== Homo sapiens Friend leukemia integration 1 transcription factor (FLI1) ==

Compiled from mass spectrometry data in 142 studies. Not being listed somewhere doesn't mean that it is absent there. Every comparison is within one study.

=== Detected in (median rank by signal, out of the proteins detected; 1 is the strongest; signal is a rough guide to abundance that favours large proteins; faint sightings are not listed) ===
* Huh7 cells (Homo sapiens with Poliovirus)	rank 250 of 1800 (1 study)
* SEM cells	rank 880 of 8100 (1 study)
* Huh7 cells (Homo sapiens with Dengue virus)	rank 670 of 1800 (1 study)
* Huh7 cells (Homo sapiens with Zika virus)	rank 770 of 1800 (1 study)
* KG-1a cells	rank 1500 of 6000 (1 study)
* mobilized peripheral blood CD34+ cells	rank 1800 of 8300 (1 study)
* ME-1 cells	rank 1500 of 5800 (1 study)
* TEX cells	rank 1700 of 6800 (1 study)
* leukemic stem/progenitor cells	rank 2000 of 7800 (1 study)
* U1 cells (Homo sapiens with Human immunodeficiency virus 1)	rank 1800 of 6400 (1 study)
* KBM-7 cells	rank 2100 of 7500 (1 study)
* OCI-AML5 cells	rank 1800 of 5900 (1 study)
* kidney endothelial cells	rank 2300 of 8500 (1 study)
* spleen	rank 1400 of 3200 (1 study)
* HEL cells	rank 1900 of 5500 (1 study)
* memory T cells	rank 1900 of 5500 (1 study)
* HEL92.1.7 cells	rank 2000 of 5800 (1 study)
* brain endothelial cells	rank 2400 of 8500 (1 study)
* liver endothelial cells	rank 2500 of 8400 (1 study)
* CD3+ T cells	rank 1500 of 3100 (1 study)
* U937 cells	rank 2100 of 5800 (5 studies, 1300 to 2800)
* chronic lymphocytic leukemia cells	rank 1700 of 3800 (3 studies, 1200 to 1700)
* cardiac endothelial cells	rank 2500 of 8400 (1 study)
* conventional CD4+ T cells	rank 1500 of 3000 (1 study)
* CD4+CCR6+ T cells	rank 1900 of 5000 (1 study)
* MM.1S cells	rank 2100 of 5900 (7 studies, 2000 to 3700)
* peripheral blood AML blasts	rank 2000 of 5500 (1 study)
* SKM-1 cells	rank 2100 of 6000 (1 study)
* peripheral blood leukemia cells	rank 2100 of 5600 (3 studies, 2000 to 2200)
* aortic endothelial cells	rank 2600 of 8600 (1 study)
* lung endothelial cells	rank 2600 of 8500 (1 study)
* regulatory T cells	rank 1600 of 3100 (1 study)
* naive T cells	rank 2100 of 5400 (1 study)
* monocytes	rank 1900 of 3900 (1 study)
* peripheral blood mononuclear cells	rank 2400 of 6100 (4 studies, 2200 to 3300)
* HFFF-TERT fibroblasts (Homo sapiens with Human betaherpesvirus 5)	rank 2700 of 7800 (1 study)
* AMO-1 cells	rank 2200 of 5300 (1 study)
* OCI-AML2 cells	rank 2400 of 5200 (2 studies, 2200 to 2500)
* low-density neutrophils	rank 1900 of 3200 (1 study)
* EA.hy926 cells	rank 3000 of 7900 (2 studies, 2500 to 3400)
* PLB-985 cells	rank 2600 of 5900 (1 study)
* MM6 cells	rank 2600 of 5900 (1 study)
* OPM-2 cells	rank 3100 of 8100 (1 study)
* Ramos cells	rank 2800 of 6700 (2 studies, 2300 to 3300)
* Mono-Mac-6 cells	rank 2700 of 6000 (1 study)
* LP-1 cells	rank 3100 of 8100 (1 study)
* CD34+ bone marrow cells	rank 2200 of 4100 (1 study)
* LOUCY cells	rank 2200 of 3600 (1 study)
* CD4+ CAR-T cells	rank 2600 of 5100 (1 study)
* SET-2 cells	rank 2800 of 5900 (1 study)
* OCI-AML3 cells	rank 2800 of 6000 (1 study)
* PL-21 cells	rank 2700 of 5700 (1 study)
* Jurkat cells	rank 2900 of 6500 (13 studies, middle half 1900 to 3900)
* KG-1 cells	rank 2800 of 6000 (1 study)
* internal thoracic artery endothelial cells	rank 2000 of 3000 (1 study)
* EOL-1 cells	rank 2800 of 5900 (1 study)
* neutrophils	rank 2100 of 3100 (4 studies, 1500 to 3200)
* blood neutrophils	rank 2300 of 3800 (3 studies, 2100 to 2800)
* NALM-6 cells	rank 3300 of 8100 (1 study)
* Kasumi-1 cells	rank 2500 of 4500 (3 studies, 2300 to 2500)
* RS4;11 cells	rank 2900 of 5800 (1 study)
* CD34+ hematopoietic stem/progenitor cells	rank 3100 of 7000 (1 study)
* endothelial colony forming cells	rank 3500 of 8300 (1 study)
* T cells	rank 2800 of 5300 (2 studies, 2300 to 3300)
* NB4 cells	rank 2700 of 4900 (2 studies, 2400 to 3100)
* CD4+ T cells	rank 3400 of 7700 (2 studies, 2900 to 3900)
* KYSE-270 cells	rank 3500 of 8300 (1 study)
* AML cells	rank 3000 of 5800 (4 studies, 2100 to 3800)
* MV4-11 cells	rank 3200 of 6700 (5 studies, 2600 to 4600)
* head and neck squamous cell carcinoma tumor	rank 3800 of 9200 (1 study)
* peripheral blood leukocytes	rank 2500 of 4100 (1 study)
* HMy2.C1R cells	rank 3500 of 7700 (1 study)
* THP-1 cells (Homo sapiens with Semliki Forest virus)	rank 2800 of 4900 (1 study)
* ALL-SIL cells	rank 2300 of 3300 (1 study)
* THP-1 cells	rank 3100 of 6100 (10 studies, middle half 2500 to 3600)
* OCI-Ly1 cells	rank 3600 of 7900 (1 study)
* MEG-01 cells	rank 3500 of 7300 (2 studies, 3300 to 3700)
* acute myeloid leukemia cells	rank 2700 of 4300 (1 study)
* lentoid bodies	rank 3800 of 8700 (1 study)
* blood outgrowth endothelial cells	rank 3800 of 8300 (1 study)
* lymphoma cell lines	rank 4100 of 9100 (1 study)
* AML blasts	rank 3300 of 5800 (2 studies, 2100 to 4500)
* tonsil	rank 3100 of 5000 (1 study)
* SD-1 cells	rank 3300 of 5700 (1 study)
* HL-60 cells	rank 3400 of 5700 (3 studies, 2100 to 3900)
* MOLM-13 cells	rank 3900 of 7600 (2 studies, 3200 to 4700)
* UT-7 cells	rank 3500 of 5900 (1 study)
* KMS-34 cells	rank 3100 of 4700 (1 study)
* HUVEC	rank 4200 of 8500 (3 studies, 2100 to 5100)
* JJN-3 cells	rank 4300 of 8400 (1 study)
* dermal lymphatic endothelial cells	rank 3200 of 4600 (1 study)
* NCI-H929 cells	rank 4400 of 8500 (1 study)
* umbilical vein endothelial cells	rank 3700 of 6200 (2 studies, 3600 to 3900)
* K029A cells	rank 3800 of 6300 (1 study)
* bone marrow plasma cells	rank 3700 of 5900 (1 study)
* RC-K8 cells	rank 4400 of 7800 (1 study)
* brain microvascular endothelial cells	rank 4100 of 6500 (2 studies, 3300 to 4800)
* HT-1080 cells	rank 4700 of 8500 (2 studies, 4000 to 5400)
* CD8+ CAR-T cells	rank 4100 of 6400 (1 study)
* T-ALL cells	rank 4400 of 7500 (1 study)
* MOLT-4 cells	rank 4100 of 6100 (1 study)
* SIG-M5 cells	rank 4000 of 5800 (1 study)
* ML-2 cells	rank 4000 of 5800 (1 study)
* iPSC-derived macrophages	rank 4500 of 7200 (2 studies, 3200 to 5900)
* LPS141 cells	rank 5600 of 8200 (1 study)

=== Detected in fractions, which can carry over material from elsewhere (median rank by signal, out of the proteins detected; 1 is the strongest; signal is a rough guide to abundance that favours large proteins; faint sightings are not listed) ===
* HL-60 cells, nucleus	rank 550 of 1900 (1 study)

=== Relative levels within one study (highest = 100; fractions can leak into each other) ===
* haematopoietic and lymphoid cancer cell lines 100, bone cancer cell lines 41, thyroid cancer cells 37, pleura cancer cell lines 36, down to prostate cancer cell lines 5
* KG-1a cells 100, ME-1 cells 98, OCI-AML5 cells 70, HEL92.1.7 cells 61, down to SIG-M5 cells 11
* MHH-CALL-3 cells 100, COG-LL-319h cells 97, SUP-B15 cells 84, 380 cells 82, down to KARPAS-45 cells 31
* KYSE-270 cells 100, SU.86.86 cells 9

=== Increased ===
* human MEG-01 megakaryoblastic cells | wild-type FLI1 overexpression vs empty vector | 16x (n=4)

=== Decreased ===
* primary B cells isolated from human peripheral blood and cultured | EBV infection (2 days) vs uninfected | 2x (n=3)
* primary B cells isolated from human peripheral blood and cultured | EBV infection (4 days) vs uninfected | 2x (n=3)
* primary B cells isolated from human peripheral blood and cultured | EBV infection (7 days) vs uninfected | 2x (n=3)
* primary B cells isolated from human peripheral blood and cultured | EBV infection (14 days) vs uninfected | 2.4x (n=3)
* primary B cells isolated from human peripheral blood and cultured | EBV infection (28 days) vs uninfected | 2.8x (n=3)
* chromatin fraction of human BLaER1 cells | ML-792 (SUMOi) vs DMSO, 24 h after induction | 2.1x (n=3)
* human CHLA-10 Ewing sarcoma cells with doxycycline-inducible EWSR1-FLI1 shRNA | doxycycline-induced EWSR1-FLI1 knockdown vs untreated | 2.2x (n=3)
* primary chronic lymphocytic leukemia B cells from peripheral blood of patients, cultured ex vivo | 96 h after BCR stimulation vs before stimulation | 2.1x (n=6)
* primary human coronary artery endothelial cells cultured for 7 days | 1% O2 vs 20% O2 for 7 days | 3.1x (n=5)
* human EW-1 Ewing sarcoma cells with doxycycline-inducible EWSR1-FLI1 shRNA | doxycycline-induced EWSR1-FLI1 knockdown vs untreated | 2.9x (n=3)
* human HT-1080 fibrosarcoma cells | elesclomol with CuCl2 vs vehicle (DMSO) | 1.5x (n=3)
* human HT-1080 fibrosarcoma cells | RSL3 vs vehicle (DMSO) | 1.4x (n=3)
* NP-40-insoluble fraction of human IMR90 lung fibroblasts | replicative senescent vs proliferative | quantified only in Proliferative (n=4)
* NP-40-insoluble fraction of human IMR90 lung fibroblasts | replicative senescent vs proliferative, both ATP-supplemented | quantified only in Proliferative ATP (n=4)
* proliferative early-passage human IMR90 lung fibroblasts | DMAG-17 (3 days) vs untreated | 2.1x (n=3)
* proliferative early-passage human IMR90 lung fibroblasts | serum starvation (0.01% FBS, 1 day) vs complete medium | 1.6x (n=3)
* proliferative early-passage human IMR90 lung fibroblasts | hydrogen peroxide (2 h, lysed 24 h later) vs untreated | 1.7x (n=3)
* human IMR90 lung fibroblasts | replicative senescent vs proliferative cells | 2x (n=4)
* human IMR90 lung fibroblasts | replicative senescence vs proliferative cells | 1.6x (n=4)
* human IMR90 lung fibroblasts | replicative senescence vs proliferative | 1.5x (n=4)
* human IMR90 lung fibroblasts | replicative senescence vs proliferative, both treated with 8 uM Bortezomib for 4 h | 1.6x (n=4)
* chronically BRAF-inhibitor adapted human K029A melanoma cells | pitavastatin (24 h) vs DMSO, in LacZ-expressing cells | 1.5x (n=3)
* laser-microdissected cells from FFPE lymph node tissue of a patient with composite lymphoma | classical Hodgkin lymphoma cells vs small lymphocytic lymphoma cells | 2.8x (n=4, technical repeats)
* IL-2 expanded human MAIT cells isolated from blood and cultured | stimulation (anti-CD3/CD28, IL-12, IL-18, 18 h) vs IL-2 only | 1.5x (n=4)
* in vitro polarized macrophages derived from blood monocytes of healthy donors | M1 polarization (LPS + IFN-gamma) vs M2 polarization (IL-4 + IL-13) | quantified only in M2 macrophages (n=3)
* human PANC-1 pancreatic cancer cells | RMC-7977 (168 h) vs DMSO | 3.1x (n=3)
* human PC3 cells | compound T (48 h) vs DMSO | 1.6x (n=3)
* human SH-SY5Y neuroblastoma cells | differentiation for 10 days vs undifferentiated, wild type | 1.9x (n=3)
* in vitro stimulated primary human T cells | chronic vs acute stimulation at day 8 | 2.3x (n=3)
* undifferentiated human THP-1 monocytic cells | 20 nm ammonium gold nanoparticles (15 µg/mL, 24 h) vs untreated | 1.6x (n=3)
* PMA-differentiated human THP-1 macrophages | MVA infection (12 h) vs mock-infected (12 h) | 1.3x (n=2)
* PMA-differentiated human THP-1 macrophages vs human THP-1 cells | PMA-differentiated M0 macrophages vs undifferentiated THP-1 monocytes | 2.7x (n=3)
* human U1 promonocytic cells latently infected with HIV-1 | prostratin vs untreated | 1.3x (n=3)
* human U1 promonocytic cells latently infected with HIV-1 | DON plus prostratin vs untreated | 1.5x (n=3)
* human U937 promonocytic cells | DON vs untreated | 1.4x (n=3)
* human U937 promonocytic cells | DON plus prostratin vs untreated | 1.4x (n=3)

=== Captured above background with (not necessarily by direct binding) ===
* BirA fusion streptavidin pull-downs from human CTV-1 cells | PU.1-BirA vs NLS-BirA | 9.8x (n=3)
* BirA fusion streptavidin pull-downs from human CTV-1 cells | PU.1 ΔA-BirA vs NLS-BirA | 4.5x (n=3)
* BirA fusion streptavidin pull-downs from human CTV-1 cells | PU.1 ΔQ-BirA vs NLS-BirA | 6.2x (n=3)
* APEX proximity-labelling streptavidin pull-downs from human HEK293 cells expressing mu-opioid receptor | EYA4-APEX vs cytosolic APEX | 4.7x (n=3)
* streptavidin bead pull-downs from lysate of human INA-6 myeloma cells | probe BG137 pull-down vs control beads | 94x (n=3)
* ChIP pull-downs of crosslinked chromatin from human Jurkat cells | MYB ChIP vs IgG ChIP, both dTAG-treated | quantified only in dTAG MYB (n=4)
* streptavidin BioID pull-downs from human LX-2 hepatic stellate cells | BirA-YAP pull-down vs BirA empty | 2.7x (n=3)
* streptavidin BioID pull-downs from human LX-2 hepatic stellate cells | BirA-TAZ pull-down vs BirA empty | 4.4x (n=3)
* anti-V5 pull-downs from human MEG-01 megakaryoblastic cells | V5-FLI1 wild-type pull-down vs untransduced cells | 310x (n=4)
* neutravidin pull-downs of biotinylated proteins from human NB4 cells expressing BirA ligase | C/EBPα p42-BirA vs BirA alone | 25x (n=8)
* neutravidin pull-downs of biotinylated proteins from human NB4 cells expressing BirA ligase | C/EBPα p30-BirA vs BirA alone | 12x (n=4)

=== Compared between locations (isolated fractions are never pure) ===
* Homo sapiens | blood outgrowth endothelial cells vs umbilical vein endothelial cells, both untreated | 2.6x lower (n=3)

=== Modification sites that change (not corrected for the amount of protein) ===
* S241 phosphorylation (Q01543): mononuclear cells from acute myeloid leukemia patient blood, snap-frozen | overnight delay vs direct processing, both snap-frozen | 6.1x lower (n=2)
* S39 phosphorylation (Q01543): human primary CD8+ T cells | prostaglandin E2 vs untreated | 2.2x lower (n=5)
* S39 phosphorylation (Q01543): human RPE1 epithelial cells | DYRK1B-SFB overexpression (doxycycline, 36 h) vs DYRK1B control line | 1.4x lower (n=2)
* S39 phosphorylation (Q01543): human RPE-1 retinal pigment epithelial cells | DYRK1A(WT)-SFB overexpression vs parental | 1.3x lower (n=4)